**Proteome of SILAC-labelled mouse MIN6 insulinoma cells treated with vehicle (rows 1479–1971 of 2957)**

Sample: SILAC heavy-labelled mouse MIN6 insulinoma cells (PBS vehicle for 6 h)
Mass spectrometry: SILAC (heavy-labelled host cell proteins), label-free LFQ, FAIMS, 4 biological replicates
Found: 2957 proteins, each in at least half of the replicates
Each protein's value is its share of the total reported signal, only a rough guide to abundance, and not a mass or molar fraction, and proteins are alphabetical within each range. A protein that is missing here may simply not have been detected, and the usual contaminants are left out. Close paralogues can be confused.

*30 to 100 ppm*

Abcf3
Abhd12
Acaa1a/Acaa1b
Acaa2
Acad9
Acox1
Acsf3
Actl6a
Actr10
Adi1
Adnp
Afdn
Afg3l2
Agpat3
Agpat4
Aip
Ak4
Akap11
Akap13
Akt2
Anapc1
Anp32b
Anxa11
Anxa2
Anxa7
Apeh
Arf6
Arfgap1
Arfgef1
Arhgef1
Arhgef2
Arid1a
Arpc1b
Arpc5
Arpc5l
Arsb
Asl
Asph
Ass1
Atad2
Atad3a
Ate1
Atm
Atp5me
Atrx
Atxn10
Bag2
Bag3
Bcas2
Bcat1
Bcat2
Bckdha
Bcr
Birc6
Blvrb
Bnip1
Brcc3
Brd2
Brk1
Bzw2
Cadm1
Carhsp1
Cask
Casp3
Cbx1
Ccdc25
Ccdc93
Cd2ap
Cdc16
Cdc23
Cdc42
Cdc42bpb
Cdc5l
Cdk11b
Cdk5
Celf1
Cgn
Ciao1
Ciao2b
Ckmt1
Clasp2
Clcc1
Clpp
Cmas
Cnot1
Coa7
Coasy
Cog1
Cog2
Cog3
Cog5
Commd10
Commd2
Commd8
Coq9
Cox6a1
Cplx2
Cpne1
Cpne3
Cpq
Cpsf7
Creld1
Crtap
Csrp1
Cstf1
Ctcf
Ctnna1
Ctnnb1
Ctnnbl1
Ctr9
Cul1
Cul4a
Cul5
Cyb5r1
Cyfip2
Cyp20a1
Cyrib
Dap
Dbnl
Dcakd
Ddx21
Ddx23
Ddx3y
Ddx42
Dguok
Dhrs7b
Dhx30
Dlat
Dlg1
Dmxl2
Dnaja4
Dnajc8
Dnajc9
Dock7
Dpp4
Dpp7
Drg1
Dus3l
Dynlrb1
Echs1
Edf1
Efhd2
Efl1
Eif1/Eif1b
Eif2a
Eif2b4
Eif3g
Eipr1
Elavl2
Elp4
Emc3
Emd
Eml2
Enpp4
Epb41l2
Erlec1
Ermp1
Esyt2
Ethe1
Ewsr1
Exoc7
Exog
Exosc4
Extl2
Faf2
Fam114a1
Fam98a
Fam98b
Farp1
Fcho2
Fhip2a
Fkbp1a
Fkbp5
Flot2
Fndc3a
Frg1
Fsd1l
Fundc2
Gak
Galk2
Gbe1
Gcc2
Ggh
Ggt7
Gid8
Git1
Gnl1
Gnptg
Golga1
Golga5
Gosr2
Gpkow
Gpr107
Gpx1
Gsr
Gstt1
Gtf2f2
Gtf2i
Gys1
H6pd
Haus5
Hccs
Hdhd2
Hectd1
Hepacam2
Herc4
Hmgn2
Hnrnph3
Hs1bp3
Hspa14
Hspbp1
Iars2
Ica1
Idi1
Ik
Ilk
Impact
Ipo4
Iqgap2
Isyna1
Itgb5
Jagn1
Jmjd6
Kif11
Kif13b
Kif21a
Kif2a
Kif4
Kif5c
Kifc1
Klc2
Kpna3
Lamtor1
Lamtor2
Lancl1
Lancl2
Larp1
Larp7
Lbr
Ldhd
Lig3
Lrrc40
Lsm14a
Luc7l
Luc7l3
Lypla2
Madd
Maged1
Magohb/Magoh
Man1a1
Map2k1
Mapre3
Marcks
Mcat
Mccc1
Mccc2
Me1
Mgat2
Mlx
Mlxipl
Mms19
Mospd2
Mpc2
Mrpl15
Mrpl37
Mrpl53
Mrps23
Mrps24
Mrps34
Mrps6
Msh2
Mt-Cyb
Mt1
Mt2
Mtap
Mtch1
Mtcl3
Mtdh
Mtmr7
Mtmr9
Mtnd5
Mtor
Mtrex
Mtx1
Mycbp
Myo1b
Myo1e
Nagk
Nat10
Naxd
Ncstn
Ndufa6
Ndufaf7
Necab2
Nemf
Neu1
Nfxl1
Nipsnap3b
Nit1
Nnt
Npepl1
Nploc4
Nub1
Nudt16l1
Nup107
Nup160
Nup54
P4ha2
Pak2
Pals2
Pam
Pappa2
Pbdc1
Pdcd10
Pde1c
Pdhx
Pdk1
Pds5a
Pdzd8
Pelo
Pepd
Pfdn5
Pfkfb2
Pgam5
Phip
Picalm
Pigk
Pir
Plbd2
Plcg1
Plrg1
Pmpcb
Pnkp
Pnn
Pnpt1
Poglut1
Poglut3
Poldip2
Poldip3
Ppfia1
Ppif
Ppm1a
Ppme1
Ppp1r12a
Ppp1r21
Ppp3cb
Ppp4c
Ppp4r2
Ppp4r3a
Prdx6
Prim1
Prim2
Prkar2a
Prmt1
Prom1
Prpf3
Prrc2c
Psma4
Psmd9
Psme2
Psme4
Pspc1
Ptcd3
Ptgr3
Ptpn23
Qpct
Rab35
Rab39b
Rad50
Rala
Rap1gap2
Raver1
Rbm12
Rbm25
Rer1
Rnaseh2a
Rnf40
Rnmt
Rock2
Rpa3
Rpl28
Rpl36a
Rps23
Rraga
Rragc
Rrm1
Rufy1
Rufy3
S100a13
Samhd1
Sart1
Sart3
Sbds
Scp2
Sdcbp
Sdf4
Sec23a
Selenot
Serpinb8
Sf1
Sh3gl1
Sh3glb2
Sik3
Sil1
Sirt2
Skic2
Slc25a13
Slc27a4
Smarca4
Smarcd2
Smarce1
Snap25
Snap91
Snrpa1
Snw1
Snx27
Snx3
Spag9
Spr
Sptbn2
Sri
Srp14
Srpk1
Srrm2
Srsf9
Stag1
Stat3
Stim1
Stmn1
Sts
Stx18
Stx3
Sugt1
Sun1
Sun2
Sympk
Tacc2
Taf15
Taok3
Tars3
Tbc1d1
Tbca
Tbl1x
Tcf25
Tes
Thop1
Thumpd1
Tial1
Tigar
Tkfc
Tm9sf1
Tmem33
Tmem65
Tor1aip1
Tor3a
Tp53
Tpd52l2
Trmt2a
Tsg101
Tssc4
Tubgcp3
Txlna
Ube2k
Ubtf
Ubxn1
Uhrf1
Usp4
Usp47
Vipas39
Vps11
Vps33a
Vps35l
Vps45
Vps51
Vps53
Vta1
Vti1b
Vwa5b2
Washc4
Wbp11
Wdr11
Wdr7
Wdr82
Wwox
Xpo5
Xrcc5
Ykt6
Yme1l1
Ythdf3
Zfpl1
Znf330
Znf687
Zng1